yvfG Uncharacterized protein YvfG in Bacillus subtilis

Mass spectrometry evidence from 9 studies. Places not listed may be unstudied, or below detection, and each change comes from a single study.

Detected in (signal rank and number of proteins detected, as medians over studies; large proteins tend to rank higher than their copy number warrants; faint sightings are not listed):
- cultured cells	no. 480 of 1700 (6 studies, 230 to 1000)
- spores and germinating cells	no. 580 of 1500 (1 study)
- spores	no. 780 of 1300 (1 study)

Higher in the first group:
- Bacillus subtilis PY79 cells with clean deletion of rsbRA-rsbS and all other stressosome components | 3% ethanol (60 min) vs untreated, in stressosome deletion strain | 1.9× (n=3)
- Bacillus subtilis PY79 cells with stop codons in rsbRA and rsbS and deletion of other stressosome components | 3% ethanol (60 min) vs untreated, in rsbRA/rsbS stop-codon strain | 2.1× (n=3)
- Bacillus subtilis cultures grown in LB medium at 37 °C | 15 min at 54 °C vs before heat shock, ymcA deletion | 5× (n=3)

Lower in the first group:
- Bacillus subtilis 168 cells grown in LB | ymcA deletion vs wild type, late exponential phase | 1.6× (n=4)
- pellicle biofilm of Bacillus subtilis NCIB 3610 | 20 h vs 8 h of biofilm growth | 4.1× (n=3)